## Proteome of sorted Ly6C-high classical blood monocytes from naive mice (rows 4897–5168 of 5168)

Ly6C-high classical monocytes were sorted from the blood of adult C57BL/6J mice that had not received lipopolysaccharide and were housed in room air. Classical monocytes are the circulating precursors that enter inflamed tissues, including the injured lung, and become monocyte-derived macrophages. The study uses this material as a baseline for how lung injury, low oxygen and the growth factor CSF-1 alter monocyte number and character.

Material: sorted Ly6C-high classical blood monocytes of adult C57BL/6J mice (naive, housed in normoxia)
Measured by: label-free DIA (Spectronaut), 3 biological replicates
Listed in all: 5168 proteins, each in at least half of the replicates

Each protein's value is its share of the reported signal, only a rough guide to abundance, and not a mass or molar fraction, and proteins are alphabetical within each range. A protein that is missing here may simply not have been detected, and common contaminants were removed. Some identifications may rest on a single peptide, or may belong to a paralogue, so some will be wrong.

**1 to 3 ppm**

| Gene name | Description |
| --- | --- |
| Abt1 | Activator of basal transcription 1 |
| Afg3l1 | Mitochondrial inner membrane m-AAA protease component AFG3L1 |
| Akap5 | A-kinase anchor protein 5 |
| Ankrd54 | Ankyrin repeat domain-containing protein 54 |
| Ap5m1 | AP-5 complex subunit mu-1 |
| Arfrp1 | ADP-ribosylation factor-related protein 1 |
| Ark2n | Protein ARK2N |
| Arl14ep | ARL14 effector protein |
| Axl | Tyrosine-protein kinase receptor UFO |
| Baiap2 | BAR/IMD domain-containing adapter protein 2 |
| Bloc1s4 | Biogenesis of lysosome-related organelles complex 1 subunit 4 |
| C4b | Complement C4-B |
| Ccdc61 | Centrosomal protein CCDC61 |
| Ccl9 | C-C motif chemokine 9 |
| Ccnl2 | Cyclin-L2 |
| Cdca8 | Borealin |
| Cdk4 | Cyclin-dependent kinase 4 |
| Cdkal1 | Threonylcarbamoyladenosine tRNA methylthiotransferase |
| Cenpx | Centromere protein X |
| Cfb | Complement factor B |
| Cklf | Chemokine-like factor |
| Cmss1 | Protein CMSS1 |
| Coil | Coilin |
| Col1a1 | Collagen alpha-1(I) chain |
| Creld1 | Protein disulfide isomerase Creld1 |
| Cyp4v2 | Cytochrome P450 4V2 |
| Dcaf5 | DDB1- and CUL4-associated factor 5 |
| Dhx34 | Probable ATP-dependent RNA helicase DHX34 |
| Dicer1 | Endoribonuclease Dicer |
| Dipk1a | Divergent protein kinase domain 1A |
| Dis3l | DIS3-like exonuclease 1 |
| Dnaaf5 | Dynein axonemal assembly factor 5 |
| Dock4 | Dedicator of cytokinesis protein 4 |
| Dock7 | Dedicator of cytokinesis protein 7 |
| Dsn1 | Kinetochore-associated protein DSN1 homolog |
| E2f2 | Transcription factor E2F2 |
| Eif1ad | Probable RNA-binding protein EIF1AD |
| Ell | RNA polymerase II elongation factor ELL |
| Elovl1 | Very long chain fatty acid elongase 1 |
| Elp4 | Elongator complex protein 4 |
| Epc2 | Enhancer of polycomb homolog 2 |
| Ercc3 | General transcription and DNA repair factor IIH helicase/translocase subunit XPB |
| Evi5 | Ecotropic viral integration site 5 protein |
| Fam20b | Glycosaminoglycan xylosylkinase |
| Fbxo28 | F-box only protein 28 |
| Flcn | Folliculin |
| Fuca2 | Plasma alpha-L-fucosidase |
| Fv4 | MLV-related proviral Env polyprotein |
| Gas2l1 | GAS2-like protein 1 |
| Gcat | 2-amino-3-ketobutyrate coenzyme A ligase, mitochondrial |
| Gcsam | Germinal center-associated signaling and motility protein |
| Gfm2 | Ribosome-releasing factor 2, mitochondrial |
| Glmn | Glomulin |
| Gpx3 | Glutathione peroxidase 3 |
| Grsf1 | G-rich sequence factor 1 |
| Gstk1 | Glutathione S-transferase kappa 1 |
| Gucy1b1 | Guanylate cyclase soluble subunit beta-1 |
| H2ac15 | Histone H2A type 1-K |
| Haus8 | HAUS augmin-like complex subunit 8 |
| Hdac4 | Histone deacetylase 4 |
| Heatr6 | HEAT repeat-containing protein 6 |
| Herc2 | E3 ubiquitin-protein ligase HERC2 |
| Hmgn1 | Non-histone chromosomal protein HMG-14 |
| Ifit2 | Interferon-induced protein with tetratricopeptide repeats 2 |
| Incenp | Inner centromere protein |
| Ints15 | Integrator complex subunit 15 |
| Ipo11 | Importin-11 |
| Ipo8 | Importin-8 |
| Irf2bp1 | Interferon regulatory factor 2-binding protein 1 |
| Isca1 | Iron-sulfur cluster assembly 1 homolog, mitochondrial |
| Jmjd1c | Probable JmjC domain-containing histone demethylation protein 2C |
| Katna1 | Katanin p60 ATPase-containing subunit A1 |
| Kdelr2 | ER lumen protein-retaining receptor 2 |
| Kifbp | KIF-binding protein |
| L1cam | Neural cell adhesion molecule L1 |
| Lfng | Beta-1,3-N-acetylglucosaminyltransferase lunatic fringe |
| Lrba | Lipopolysaccharide-responsive and beige-like anchor protein |
| Ltn1 | E3 ubiquitin-protein ligase listerin |
| Maip1 | m-AAA protease-interacting protein 1, mitochondrial |
| Mapkap1 | Target of rapamycin complex 2 subunit MAPKAP1 |
| Marf1 | Meiosis regulator and mRNA stability factor 1 |
| Med27 | Mediator of RNA polymerase II transcription subunit 27 |
| Met | Hepatocyte growth factor receptor |
| Mfsd2b | Sphingosine-1-phosphate transporter MFSD2B |
| Mgat1 | Alpha-1,3-mannosyl-glycoprotein 2-beta-N-acetylglucosaminyltransferase |
| Mis12 | Protein MIS12 homolog |
| Mkln1 | Muskelin |
| Mphosph6 | M-phase phosphoprotein 6 |
| Mphosph8 | M-phase phosphoprotein 8 |
| Mrpl3 | Large ribosomal subunit protein uL3m |
| Mrpl54 | Large ribosomal subunit protein mL54 |
| Mrps11 | Small ribosomal subunit protein uS11m |
| Mt-Cyb | Cytochrome b |
| Mtfr2 | Mitochondrial fission regulator 2 |
| Mtrf1l | Peptide chain release factor 1-like, mitochondrial |
| N4bp2l1 | NEDD4-binding protein 2-like 1 |
| Naa16 | N-alpha-acetyltransferase 16, NatA auxiliary subunit |
| Nagpa | N-acetylglucosamine-1-phosphodiester alpha-N-acetylglucosaminidase |
| Ndufaf4 | NADH dehydrogenase [ubiquinone] 1 alpha subcomplex assembly factor 4 |
| Nectin1 | Nectin-1 |
| Nr4a1 | Nuclear receptor subfamily 4 group A member 1 |
| Nsl1 | Kinetochore-associated protein NSL1 homolog |
| Oasl1 | 2'-5'-oligoadenylate synthase-like protein 1 |
| Ogfod1 | Prolyl 3-hydroxylase OGFOD1 |
| Optn | Optineurin |
| Osbpl3 | Oxysterol-binding protein-related protein 3 |
| P4ha1 | Prolyl 4-hydroxylase subunit alpha-1 |
| Pelo | Protein pelota homolog |
| Pex3 | Peroxisomal biogenesis factor 3 |
| Pik3ca | Phosphatidylinositol 4,5-bisphosphate 3-kinase catalytic subunit alpha isoform |
| Pkn2 | Serine/threonine-protein kinase N2 |
| Pnkd | Probable thioesterase PNKD |
| Polr3b | DNA-directed RNA polymerase III subunit RPC2 |
| Ppm1d | Protein phosphatase 1D |
| Prr12 | Proline-rich protein 12 |
| Pxk | PX domain-containing protein kinase-like protein |
| Rabep1 | Rab GTPase-binding effector protein 1 |
| Rbl2 | Retinoblastoma-like protein 2 |
| Rbsn | Rabenosyn-5 |
| Resf1 | Retroelement silencing factor 1 |
| Rfk | Riboflavin kinase |
| Rgs3 | Regulator of G-protein signaling 3 |
| Rimoc1 | RAB7A-interacting MON1-CCZ1 complex subunit 1 |
| Rlim | E3 ubiquitin-protein ligase RLIM |
| Rnase4 | Ribonuclease 4 |
| Rnf135 | E3 ubiquitin-protein ligase RNF135 |
| Rnf220 | E3 ubiquitin-protein ligase Rnf220 |
| Rnf34 | E3 ubiquitin-protein ligase RNF34 |
| rp9 | Retinitis pigmentosa 9 protein homolog |
| Rpp38 | Ribonuclease P protein subunit p38 |
| Rpusd4 | Pseudouridylate synthase RPUSD4, mitochondrial |
| Rreb1 | Ras-responsive element-binding protein 1 |
| Rsad2 | S-adenosylmethionine-dependent nucleotide dehydratase RSAD2 |
| Rubcn | Run domain Beclin-1-interacting and cysteine-rich domain-containing protein |
| Sap30 | Histone deacetylase complex subunit SAP30 |
| Sdhaf2 | Succinate dehydrogenase assembly factor 2, mitochondrial |
| Sestd1 | SEC14 domain and spectrin repeat-containing protein 1 |
| Shkbp1 | SH3KBP1-binding protein 1 |
| Sipa1l3 | Signal-induced proliferation-associated 1-like protein 3 |
| Slc12a6 | Solute carrier family 12 member 6 |
| Slc25a35 | Solute carrier family 25 member 35 |
| Slc29a3 | Equilibrative nucleoside transporter 3 |
| Slc8b1 | Mitochondrial sodium/calcium exchanger protein |
| Smad4 | Mothers against decapentaplegic homolog 4 |
| Swi5 | DNA repair protein SWI5 homolog |
| Tbc1d2 | TBC1 domain family member 2A |
| Tent2 | Poly(A) RNA polymerase GLD2 |
| Ticam2 | TIR domain-containing adapter molecule 2 |
| Timmdc1 | Complex I assembly factor TIMMDC1, mitochondrial |
| Tnfrsf21 | Tumor necrosis factor receptor superfamily member 21 |
| Tnrc6b | Trinucleotide repeat-containing gene 6B protein |
| Topbp1 | DNA topoisomerase 2-binding protein 1 |
| Triap1 | TP53-regulated inhibitor of apoptosis 1 |
| Trmt44 | Probable tRNA (uracil-O(2)-)-methyltransferase |
| Txlng | Gamma-taxilin |
| Tyw1 | S-adenosyl-L-methionine-dependent tRNA 4-demethylwyosine synthase TYW1 |
| Ublcp1 | Ubiquitin-like domain-containing CTD phosphatase 1 |
| Ubr1 | E3 ubiquitin-protein ligase UBR1 |
| Uqcc2 | Ubiquinol-cytochrome c reductase complex assembly factor 2 |
| Uqcc5 | Ubiquinol-cytochrome c reductase complex assembly factor 5 |
| Urb1 | Nucleolar pre-ribosomal-associated protein 1 |
| Usp33 | Ubiquitin carboxyl-terminal hydrolase 33 |
| Usp34 | Ubiquitin carboxyl-terminal hydrolase 34 |
| Wdfy3 | WD repeat and FYVE domain-containing protein 3 |
| Wipi2 | WD repeat domain phosphoinositide-interacting protein 2 |
| Zer1 | Protein zer-1 homolog |
| Znf281 | Zinc finger protein 281 |
| Znf771 | Zinc finger protein 771 |

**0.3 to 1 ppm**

| Symbol | Description |
| --- | --- |
| Aff4 | AF4/FMR2 family member 4 |
| Akt3 | RAC-gamma serine/threonine-protein kinase |
| Angel2 | Protein angel homolog 2 |
| Ap5b1 | AP-5 complex subunit beta-1 |
| Armh3 | Armadillo-like helical domain-containing protein 3 |
| Aurkb | Aurora kinase B |
| B3galt6 | Beta-1,3-galactosyltransferase 6 |
| Cdc123 | Translation initiation factor eIF2 assembly protein |
| Clip2 | CAP-Gly domain-containing linker protein 2 |
| Col1a2 | Collagen alpha-2(I) chain |
| Coq8b | Atypical kinase COQ8B, mitochondrial |
| Crybb1 | Beta-crystallin B1 |
| Dhcr24 | Delta(24)-sterol reductase |
| Dpcd | Protein DPCD |
| Eepd1 | Endonuclease/exonuclease/phosphatase family domain-containing protein 1 |
| Exd2 | Exonuclease 3'-5' domain-containing protein 2 |
| Fads2 | Acyl-CoA 6-desaturase |
| Fam241a | Uncharacterized protein FAM241A |
| Fcgr4 | Low affinity immunoglobulin gamma Fc region receptor III-A |
| Fyn | Tyrosine-protein kinase Fyn |
| Gabpb1 | GA-binding protein subunit beta-1 |
| Galnt12 | Polypeptide N-acetylgalactosaminyltransferase 12 |
| Gnpat | Dihydroxyacetone phosphate acyltransferase |
| Gtpbp3 | 5-taurinomethyluridine-[tRNA] synthase subunit GTPB3, mitochondrial |
| Hax1 | HCLS1-associated protein X-1 |
| Igfbp7 | Insulin-like growth factor-binding protein 7 |
| Ipo13 | Importin-13 |
| Irak1 | Interleukin-1 receptor-associated kinase 1 |
| Kdm3a | Lysine-specific demethylase 3A |
| Kiaa0319l | Dyslexia-associated protein KIAA0319-like protein |
| Kmt2b | Histone-lysine N-methyltransferase 2B |
| Mars2 | Methionine--tRNA ligase, mitochondrial |
| Mipep | Mitochondrial intermediate peptidase |
| Mnat1 | CDK-activating kinase assembly factor MAT1 |
| Nmd3 | 60S ribosomal export protein NMD3 |
| Nol8 | Nucleolar protein 8 |
| Orc1 | Origin recognition complex subunit 1 |
| Ost4 | Dolichyl-diphosphooligosaccharide--protein glycosyltransferase subunit 4 |
| Oxnad1 | Oxidoreductase NAD-binding domain-containing protein 1 |
| Pdcd2 | Programmed cell death protein 2 |
| Plxna4 | Plexin-A4 |
| Ppfibp2 | Liprin-beta-2 |
| Ppp1r11 | E3 ubiquitin-protein ligase PPP1R11 |
| Ptpn9 | Tyrosine-protein phosphatase non-receptor type 9 |
| Pwwp2a | PWWP domain-containing protein 2A |
| Q5EBG8 | Uncharacterized protein C1orf50 homolog |
| Rasa2 | Ras GTPase-activating protein 2 |
| Rfx2/Rfx3 | DNA-binding protein RFX2 |
| Rnf170 | E3 ubiquitin-protein ligase RNF170 |
| Rps6ka2 | Ribosomal protein S6 kinase alpha-2 |
| Siglec1 | Sialoadhesin |
| Smarcad1 | SWI/SNF-related matrix-associated actin-dependent regulator of chromatin subfamily A containing DEAD/H box 1 |
| Srfbp1 | Serum response factor-binding protein 1 |
| Tcf20 | Transcription factor 20 |
| Tgm2 | Protein-glutamine gamma-glutamyltransferase 2 |
| Timm17a | Mitochondrial import inner membrane translocase subunit Tim17-A |
| Tnks1bp1 | 182 kDa tankyrase-1-binding protein |
| Trim11 | E3 ubiquitin-protein ligase TRIM11 |
| Tsc1 | Hamartin |
| Uhrf1 | E3 ubiquitin-protein ligase UHRF1 |
| Wdr73 | Integrator complex assembly factor WDR73 |
| Wdtc1 | WD and tetratricopeptide repeats protein 1 |
| Xylt1 | Xylosyltransferase 1 |
| Zbtb1 | Zinc finger and BTB domain-containing protein 1 |
| Zdhhc20 | Palmitoyltransferase ZDHHC20 |
| Zfyve26 | Zinc finger FYVE domain-containing protein 26 |
| Znf276 | Zinc finger protein 276 |

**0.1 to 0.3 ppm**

| Gene name | Protein name |
| --- | --- |
| Ankrd11 | Ankyrin repeat domain-containing protein 11 |
| Ap4b1 | AP-4 complex subunit beta-1 |
| Ccnd3 | G1/S-specific cyclin-D3 |
| Cd14 | Monocyte differentiation antigen CD14 |
| Dhdds | Dehydrodolichyl diphosphate synthase complex subunit Dhdds |
| Dtx2 | Probable E3 ubiquitin-protein ligase DTX2 |
| Gpatch2l | G patch domain-containing protein 2-like |
| Gstcd | Glutathione S-transferase C-terminal domain-containing protein |
| Lrrc58 | Leucine-rich repeat-containing protein 58 |
| Mink1 | Misshapen-like kinase 1 |
| Ormdl3 | ORM1-like protein 3 |
| Pcgf5 | Polycomb group RING finger protein 5 |
| Phf6 | PHD finger protein 6 |
| Pole | DNA polymerase epsilon catalytic subunit A |
| Pop4 | Ribonuclease P protein subunit p29 |
| Pycr1 | Pyrroline-5-carboxylate reductase 1, mitochondrial |
| Rnf168 | E3 ubiquitin-protein ligase RNF168 |
| Rwdd2a | RWD domain-containing protein 2A |
| Sqle | Squalene monooxygenase |
| Tec | Tyrosine-protein kinase Tec |
| Zfp36l2 | mRNA decay activator protein ZFP36L2 |
| Znf687 | Zinc finger protein 687 |

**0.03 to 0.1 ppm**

| Gene | Name |
| --- | --- |
| Drosha | Ribonuclease 3 |
| Fbxo5 | F-box only protein 5 |
| Med31 | Mediator of RNA polymerase II transcription subunit 31 |
| Serp1 | Stress-associated endoplasmic reticulum protein 1 |
| Telo2 | Telomere length regulation protein TEL2 homolog |
| Ttc17 | Tetratricopeptide repeat protein 17 |

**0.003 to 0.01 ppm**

| Gene name | Protein |
| --- | --- |
| Cmklr1 | Chemerin-like receptor 1 |

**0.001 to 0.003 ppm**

| Gene | Protein name |
| --- | --- |
| Antxr2 | Anthrax toxin receptor 2 |
| Cant1 | Soluble calcium-activated nucleotidase 1 |
| Cep120 | Centrosomal protein of 120 kDa |
| Crip2 | Cysteine-rich protein 2 |
| Fermt1/Fermt2 | Fermitin family homolog 1 |

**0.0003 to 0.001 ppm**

| Gene | Protein name |
| --- | --- |
| Brip1 | Fanconi anemia group J protein homolog |
| Dvl2/Dvl3 | Segment polarity protein dishevelled homolog DVL-2 |
| Slc7a8 | Large neutral amino acids transporter small subunit 2 |